Zymomonas mobilis Uncharacterized protein (ZMO0398)

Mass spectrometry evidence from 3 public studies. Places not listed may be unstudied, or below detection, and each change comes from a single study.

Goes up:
cell pellets of Zymomonas mobilis ZM4 expressing Caulobacter crescentus glycosyl hydrolase GH3; sucrose-adapted growth vs glucose growth: 4.1-fold (n=3)
extracellular fraction (culture supernatant) of Zymomonas mobilis ZM4 expressing Caulobacter crescentus glycosyl hydrolase GH3; sucrose-adapted growth vs glucose growth: 12-fold (n=3)
anaerobic minimal-medium cultures of Zymomonas mobilis ZM4 grown on glucose; ammonium-limited shift to N2 fixation (1 h) vs ammonium-replete control at 1 h: 1.6-fold (n=2)
Zymomonas mobilis ZM4 cultures grown anaerobically; 50% hydrolysate vs minimal medium: 1.7-fold (n=3)

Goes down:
anaerobic minimal-medium cultures of Zymomonas mobilis ZM4 grown on glucose; 6 h vs first sample during ammonium-limited shift to N2 fixation: 2-fold (n=3)
Zymomonas mobilis ZM4 cultures grown anaerobically; 25% hydrolysate vs minimal medium: quantified only in Minimal medium (n=3)